# Drosophila melanogaster Fur2 Furin-like protease 2 [P30432]

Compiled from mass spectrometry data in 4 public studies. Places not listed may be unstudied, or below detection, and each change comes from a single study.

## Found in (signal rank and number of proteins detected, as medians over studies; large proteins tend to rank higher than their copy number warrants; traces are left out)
head | no. 4000 of 6200 (2 studies, 3600 to 4500)

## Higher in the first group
salm knockdown vs wild type, in indirect flight muscles of adult Drosophila melanogaster: 2.2x (n=2)

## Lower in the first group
Fl(2)d knockdown vs lacZ control knockdown, in Drosophila S2R+ cells: 1.5x (n=4)